Trim66 Tripartite motif-containing protein 66 in Mus musculus

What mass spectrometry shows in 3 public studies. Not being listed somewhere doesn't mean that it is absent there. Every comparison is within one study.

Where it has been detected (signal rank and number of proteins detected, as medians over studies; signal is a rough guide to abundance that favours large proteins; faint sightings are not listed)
brain; rank 6800 of 9900 (1 study)

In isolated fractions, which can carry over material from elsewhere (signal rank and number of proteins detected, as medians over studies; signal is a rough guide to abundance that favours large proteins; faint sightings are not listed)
forebrain excitatory neurons, nucleus; rank 630 of 2100 (1 study)

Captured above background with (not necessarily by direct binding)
streptavidin pull-downs of biotinylated proteins from mouse cortical neurons; PSD95 turboID vs cytosolic turboID: 2.2× (n=2)